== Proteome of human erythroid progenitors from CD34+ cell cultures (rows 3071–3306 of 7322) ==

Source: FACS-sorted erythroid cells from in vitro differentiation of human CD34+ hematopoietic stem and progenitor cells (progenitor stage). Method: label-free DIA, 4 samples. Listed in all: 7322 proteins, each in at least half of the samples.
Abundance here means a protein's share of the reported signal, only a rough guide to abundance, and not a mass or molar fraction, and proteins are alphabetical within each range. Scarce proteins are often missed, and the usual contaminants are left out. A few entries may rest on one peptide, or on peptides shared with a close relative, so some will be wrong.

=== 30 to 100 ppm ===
AP1S1 (AP-1 complex subunit sigma-1A) [P61966]; AURKAIP1 (Small ribosomal subunit protein mS38) [Q9NWT8]; BSDC1 (BSD domain-containing protein 1) [Q9NW68]; C2orf49 (Ashwin) [Q9BVC5]; CDK11A (Cyclin-dependent kinase 11A) [Q9UQ88]; CHAF1B (Chromatin assembly factor 1 subunit B) [Q13112]; CHMP2B (Charged multivesicular body protein 2b) [Q9UQN3]; CLPTM1 (Putative lipid scramblase CLPTM1) [O96005]; CMTR1 (Cap-specific mRNA (nucleoside-2'-O-)-methyltransferase 1) [Q8N1G2]; CNOT6 (CCR4-NOT transcription complex subunit 6) [Q9ULM6]; COMMD1 (COMM domain-containing protein 1) [Q8N668]; DDX51 (ATP-dependent RNA helicase DDX51) [Q8N8A6]; DEPDC1B (DEP domain-containing protein 1B) [Q8WUY9]; DHX36 (ATP-dependent DNA/RNA helicase DHX36) [Q9H2U1]; DNAJB6 (DnaJ homolog subfamily B member 6) [O75190]; EBP (3-beta-hydroxysteroid-Delta(8),Delta(7)-isomerase) [Q15125]; EI24 (Etoposide-induced protein 2.4 homolog) [O14681]; ELP2 (Elongator complex protein 2) [Q6IA86]; EXOC6 (Exocyst complex component 6) [Q8TAG9]; GAMT (Guanidinoacetate N-methyltransferase) [Q14353]; GOLIM4 (Golgi integral membrane protein 4) [O00461]; GPALPP1 (GPALPP motifs-containing protein 1) [Q8IXQ4].
HBQ1 (Hemoglobin subunit theta-1) [P09105]; HDHD3 (Haloacid dehalogenase-like hydrolase domain-containing protein 3) [Q9BSH5]; HLTF (Helicase-like transcription factor) [Q14527]; HSPA2 (Heat shock-related 70 kDa protein 2) [P54652]; HSPA4L (Heat shock 70 kDa protein 4L) [O95757]; INTS1 (Integrator complex subunit 1) [Q8N201]; ITM2A (Integral membrane protein 2A) [O43736]; KGD4 (Alpha-ketoglutarate dehydrogenase component 4) [P82909]; KPNA4 (Importin subunit alpha-3) [O00629]; MAPKAP1 (Target of rapamycin complex 2 subunit MAPKAP1) [Q9BPZ7]; MCU (Calcium uniporter protein, mitochondrial) [Q8NE86]; MED18 (Mediator of RNA polymerase II transcription subunit 18) [Q9BUE0]; MGAT2 (Alpha-1,6-mannosyl-glycoprotein 2-beta-N-acetylglucosaminyltransferase) [Q10469]; MIPEP (Mitochondrial intermediate peptidase) [Q99797]; MRPS33 (Small ribosomal subunit protein mS33) [Q9Y291]; MRPS35 (Small ribosomal subunit protein mS35) [P82673]; MSI2 (RNA-binding protein Musashi homolog 2) [Q96DH6]; NARS (Isoform of O43776, Asparagine--tRNA ligase, cytoplasmic) [K7ENF0]; NFE2 (Transcription factor NF-E2 45 kDa subunit) [Q16621]; NRM (Nurim) [Q8IXM6]; NSUN4 (5-cytosine rRNA methyltransferase NSUN4) [Q96CB9]; PC (Pyruvate carboxylase, mitochondrial) [P11498].
PDHX (Pyruvate dehydrogenase protein X component, mitochondrial) [O00330]; PHYKPL (5-phosphohydroxy-L-lysine phospho-lyase) [Q8IUZ5]; PIK3C3 (Phosphatidylinositol 3-kinase catalytic subunit type 3) [Q8NEB9]; POLE (DNA polymerase epsilon catalytic subunit A) [Q07864]; PRIM1 (DNA primase small subunit) [P49642]; RAB3D (Ras-related protein Rab-3D) [O95716]; RABGAP1L (Rab GTPase-activating protein 1-like) [Q5R372]; RABIF (Guanine nucleotide exchange factor MSS4) [P47224]; RANBP10 (Ran-binding protein 10) [Q6VN20]; RBM38 (RNA-binding protein 38) [Q9H0Z9]; RBM5 (RNA-binding protein 5) [P52756]; RENBP (N-acylglucosamine 2-epimerase) [P51606]; RPL7L1 (Ribosomal protein uL30-like) [Q6DKI1]; SACM1L (Phosphatidylinositol-3-phosphatase SAC1) [Q9NTJ5]; SENP3 (Sentrin-specific protease 3) [Q9H4L4]; SLC25A46 (Mitochondrial outer membrane protein SLC25A46) [Q96AG3]; SLC39A11 (Zinc transporter ZIP11) [Q8N1S5]; SNF8 (Vacuolar-sorting protein SNF8) [Q96H20]; SPC25 (Kinetochore protein Spc25) [Q9HBM1]; SPPL2A (Signal peptide peptidase-like 2A) [Q8TCT8]; SQOR (Sulfide:quinone oxidoreductase, mitochondrial) [Q9Y6N5]; SRXN1 (Sulfiredoxin-1) [Q9BYN0].
STON1 (Stonin-1) [Q9Y6Q2]; SYK (Tyrosine-protein kinase SYK) [P43405]; SZRD1 (SUZ RNA-binding domain-containing) [Q7Z422]; TACO1 (Translational activator of cytochrome c oxidase 1) [Q9BSH4]; TAPT1 (Transmembrane anterior posterior transformation protein 1 homolog) [Q6NXT6]; TELO2 (Telomere length regulation protein TEL2 homolog) [Q9Y4R8]; THOC1 (THO complex subunit 1) [Q96FV9]; THOC7 (THO complex subunit 7) [Q6I9Y2]; TMEM160 (Transmembrane protein 160) [Q9NX00]; TOE1 (Target of EGR1 protein 1) [Q96GM8]; TP53BP1 (TP53-binding protein 1) [Q12888]; TRAPPC6B (Trafficking protein particle complex subunit 6B) [Q86SZ2]; TSEN15 (Isoform of Q8WW01, tRNA-splicing endonuclease subunit Sen15) [A0A2R8Y5L0]; TXNRD2 (Thioredoxin reductase 2, mitochondrial) [Q9NNW7]; UBR5 (E3 ubiquitin-protein ligase UBR5) [O95071]; UGDH (UDP-glucose 6-dehydrogenase) [O60701]; USP8 (Ubiquitin carboxyl-terminal hydrolase 8) [P40818]; UTP11 (Probable U3 small nucleolar RNA-associated protein 11) [Q9Y3A2]; UTP4 (U3 small nucleolar RNA-associated protein 4 homolog) [Q969X6]; WAPL (Wings apart-like protein homolog) [Q7Z5K2]; YARS2 (Tyrosine--tRNA ligase, mitochondrial) [Q9Y2Z4]; YTHDF1 (YTH domain-containing family protein 1) [Q9BYJ9].

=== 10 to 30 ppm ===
AAAS (Aladin) [Q9NRG9]; ACSS2 (Acetyl-coenzyme A synthetase, cytoplasmic) [Q9NR19]; ADD3 (Gamma-adducin) [Q9UEY8]; ALKBH5 (RNA demethylase ALKBH5) [Q6P6C2]; ARIH1 (E3 ubiquitin-protein ligase ARIH1) [Q9Y4X5]; ARMT1 (Damage-control phosphatase ARMT1) [Q9H993]; ASF1A (Histone chaperone ASF1A) [Q9Y294]; ATF7 (Cyclic AMP-dependent transcription factor ATF-7) [P17544]; ATP6V0A2 (V-type proton ATPase 116 kDa subunit a 2) [Q9Y487]; ATP6V1D (V-type proton ATPase subunit D) [Q9Y5K8]; BABAM2 (BRISC and BRCA1-A complex member 2) [Q9NXR7]; BNIP1 (Vesicle transport protein SEC20) [Q12981]; C2orf76 (UPF0538 protein C2orf76) [Q3KRA6]; CC2D1A (Coiled-coil and C2 domain-containing protein 1A) [Q6P1N0]; CD37 (Leukocyte antigen CD37) [P11049]; CDKN2C (Cyclin-dependent kinase 4 inhibitor C) [P42773].
CELF2 (CUGBP Elav-like family member 2) [O95319]; CENPQ (Centromere protein Q) [Q7L2Z9]; CEP131 (Centrosomal protein of 131 kDa) [Q9UPN4]; CFAP20 (Cilia- and flagella-associated protein 20) [Q9Y6A4]; CHD2 (Chromodomain-helicase-DNA-binding protein 2) [O14647]; COG7 (Conserved oligomeric Golgi complex subunit 7) [P83436]; COMMD2 (COMM domain-containing protein 2) [Q86X83]; CPSF4 (Cleavage and polyadenylation specificity factor subunit 4) [O95639]; CSTF2T (Cleavage stimulation factor subunit 2 tau variant) [Q9H0L4]; DHODH (Dihydroorotate dehydrogenase (quinone), mitochondrial) [Q02127]; DIMT1 (Dimethyladenosine transferase) [Q9UNQ2]; DLGAP5 (Disks large-associated protein 5) [Q15398]; DOCK8 (Dedicator of cytokinesis protein 8) [Q8NF50]; DOHH (Deoxyhypusine hydroxylase) [Q9BU89]; DSTYK (Dual serine/threonine and tyrosine protein kinase) [Q6XUX3]; ECD (Protein ecdysoneless homolog) [O95905].
ECE1 (Endothelin-converting enzyme 1) [P42892]; EEFSEC (Selenocysteine-specific elongation factor) [P57772]; ELANE (Neutrophil elastase) [P08246]; ERAL1 (GTPase Era, mitochondrial) [O75616]; ETV6 (Transcription factor ETV6) [P41212]; EXOC1 (Exocyst complex component 1) [Q9NV70]; FADD (FAS-associated death domain protein) [Q13158]; FDX1 (Adrenodoxin, mitochondrial) [P10109]; FHL3 (Four and a half LIM domains protein 3) [Q13643]; FNBP4 (Formin-binding protein 4) [Q8N3X1]; GAA (Lysosomal alpha-glucosidase) [P10253]; GATA2 (Endothelial transcription factor GATA-2) [P23769]; GATAD2A (Transcriptional repressor p66-alpha) [Q86YP4]; GFPT1 (Glutamine--fructose-6-phosphate aminotransferase [isomerizing] 1) [Q06210]; GID8 (Glucose-induced degradation protein 8 homolog) [Q9NWU2]; GLIPR2 (Golgi-associated plant pathogenesis-related protein 1) [Q9H4G4].
GOLGA7 (Golgin subfamily A member 7) [Q7Z5G4]; GTF3C2 (General transcription factor 3C polypeptide 2) [Q8WUA4]; HAUS6 (HAUS augmin-like complex subunit 6) [Q7Z4H7]; HEXIM1 (Protein HEXIM1) [O94992]; HIBADH (3-hydroxyisobutyrate dehydrogenase, mitochondrial) [P31937]; HLA-DPA1 (HLA class II histocompatibility antigen, DP alpha 1 chain) [P20036]; HMGN3 (High mobility group nucleosome-binding domain-containing protein 3) [Q15651]; HNRNPA1L3 (Heterogeneous nuclear ribonucleoprotein A1-like 3) [A0A2R8Y4L2]; IFI35 (Interferon-induced 35 kDa protein) [P80217]; INTS9 (Integrator complex subunit 9) [Q9NV88]; IQUB (IQ motif and ubiquitin-like domain-containing protein) [Q8NA54]; IRF3 (Interferon regulatory factor 3) [Q14653]; IRX2 (Iroquois-class homeodomain protein IRX-2) [Q9BZI1]; JAK1 (Tyrosine-protein kinase JAK1) [P23458]; KIF15 (Kinesin-like protein KIF15) [Q9NS87]; KIF22 (Kinesin-like protein KIF22) [Q14807].
KIFC1 (Kinesin-like protein KIFC1) [Q9BW19]; KIN (DNA/RNA-binding protein KIN17) [O60870]; KTI12 (Protein KTI12 homolog) [Q96EK9]; LDAH (Lipid droplet-associated hydrolase) [Q9H6V9]; LDB1 (LIM domain-binding protein 1) [Q86U70]; MAOA (Amine oxidase [flavin-containing] A) [P21397]; MCFD2 (Multiple coagulation factor deficiency protein 2) [Q8NI22]; MDN1 (Midasin) [Q9NU22]; MFN1 (Mitofusin-1) [Q8IWA4]; MIF4GD (MIF4G domain-containing protein) [A9UHW6]; MRPL13 (Large ribosomal subunit protein uL13m) [Q9BYD1]; MRPL14 (Large ribosomal subunit protein uL14m) [Q6P1L8]; MTMR14 (Phosphatidylinositol-3,5-bisphosphate 3-phosphatase MTMR14) [Q8NCE2]; MYO5A (Unconventional myosin-Va) [Q9Y4I1]; NDC1 (Nucleoporin NDC1) [Q9BTX1]; NDUFB1 (NADH dehydrogenase [ubiquinone] 1 beta subcomplex subunit 1) [O75438].
NKRF (NF-kappa-B-repressing factor) [O15226]; NOL9 (Polynucleotide 5'-hydroxyl-kinase NOL9) [Q5SY16]; NRF1 (Nuclear respiratory factor 1) [Q16656]; ORC4 (Origin recognition complex subunit 4) [O43929]; PBK (Lymphokine-activated killer T-cell-originated protein kinase) [Q96KB5]; PGM5 (Phosphoglucomutase-like protein 5) [Q15124]; PHTF1 (Protein PHTF1) [Q9UMS5]; PIGS (GPI-anchor transamidase component PIGS) [Q96S52]; POLR1E (DNA-directed RNA polymerase I subunit RPA49) [Q9GZS1]; POLR2I (DNA-directed RNA polymerase II subunit RPB9) [P36954]; PPP3CC (Serine/threonine-protein phosphatase 2B catalytic subunit gamma isoform) [P48454]; PPWD1 (Peptidylprolyl isomerase domain and WD repeat-containing protein 1) [Q96BP3]; PUS7 (Pseudouridylate synthase 7 homolog) [Q96PZ0]; RAB3GAP1 (Rab3 GTPase-activating protein catalytic subunit) [Q15042]; RAB4A (Ras-related protein Rab-4A) [P20338]; RABGGTB (Geranylgeranyl transferase type-2 subunit beta) [P53611].
RALA (Ras-related protein Ral-A) [P11233]; RBIS (Ribosomal biogenesis factor) [Q8N0T1]; RBM12B (RNA-binding protein 12B) [Q8IXT5]; RHOT2 (Mitochondrial Rho GTPase 2) [Q8IXI1]; RIPK1 (Receptor-interacting serine/threonine-protein kinase 1) [Q13546]; RMND5A (E3 ubiquitin-protein transferase RMND5A) [Q9H871]; RNASE2 (Non-secretory ribonuclease) [P10153]; RPF1 (Ribosome production factor 1) [Q9H9Y2]; RPF2 (Ribosome production factor 2 homolog) [Q9H7B2]; RRAGC (Ras-related GTP-binding protein C) [Q9HB90]; SAAL1 (Protein SAAL1) [Q96ER3]; SBNO1 (Protein strawberry notch homolog 1) [A3KN83]; SDHC (Succinate dehydrogenase cytochrome b560 subunit, mitochondrial) [Q99643]; SEC24A (Protein transport protein Sec24A) [O95486]; SELENOK (Selenoprotein K) [Q9Y6D0]; SETD2 (Histone-lysine N-methyltransferase SETD2) [Q9BYW2].
SKIC2 (Superkiller complex protein 2) [Q15477]; SKIC3 (Superkiller complex protein 3) [Q6PGP7]; SLC25A22 (Mitochondrial glutamate carrier 1) [Q9H936]; SLC25A24 (Mitochondrial adenyl nucleotide antiporter SLC25A24) [Q6NUK1]; SLC25A4 (ADP/ATP translocase 1) [P12235]; SLC38A2 (Sodium-coupled neutral amino acid symporter 2) [Q96QD8]; SLC38A5 (Sodium-coupled neutral amino acid transporter 5) [Q8WUX1]; SNUPN (Snurportin-1) [O95149]; SP1 (Transcription factor Sp1) [P08047]; SPRYD4 (SPRY domain-containing protein 4) [Q8WW59]; STARD3NL (STARD3 N-terminal-like protein) [O95772]; STRN3 (Striatin-3) [Q13033]; SUDS3 (Sin3 histone deacetylase corepressor complex component SDS3) [Q9H7L9]; TAOK3 (Serine/threonine-protein kinase TAO3) [Q9H2K8]; TGFBRAP1 (Transforming growth factor-beta receptor-associated protein 1) [Q8WUH2]; THG1L (Probable tRNA(His) guanylyltransferase) [Q9NWX6].
THOC5 (THO complex subunit 5) [Q13769]; TIMP1 (Metalloproteinase inhibitor 1) [P01033]; TLE3 (Transducin-like enhancer protein 3) [Q04726]; TMBIM1 (Protein lifeguard 3) [Q969X1]; TMEM128 (Transmembrane protein 128) [Q5BJH2]; TOLLIP (Toll-interacting protein) [Q9H0E2]; TRIAP1 (TP53-regulated inhibitor of apoptosis 1) [O43715]; TRNT1 (CCA tRNA nucleotidyltransferase 1, mitochondrial) [Q96Q11]; TUBB2B (Tubulin beta-2B chain) [Q9BVA1]; UBE2G2 (Ubiquitin-conjugating enzyme E2 G2) [P60604]; UPF3B (Regulator of nonsense transcripts 3B) [Q9BZI7]; USP47 (Ubiquitin carboxyl-terminal hydrolase 47) [Q96K76]; VPS28 (Vacuolar protein sorting-associated protein 28 homolog) [Q9UK41]; VPS33A (Vacuolar protein sorting-associated protein 33A) [Q96AX1]; VPS33B (Vacuolar protein sorting-associated protein 33B) [Q9H267]; VWA8 (von Willebrand factor A domain-containing protein 8) [A3KMH1].
WDR4 (tRNA (guanine-N(7)-)-methyltransferase non-catalytic subunit WDR4) [P57081]; WDR75 (WD repeat-containing protein 75) [Q8IWA0]; ZC3H7B (Zinc finger CCCH domain-containing protein 7B) [Q9UGR2]; ZNRF2 (E3 ubiquitin-protein ligase ZNRF2) [Q8NHG8].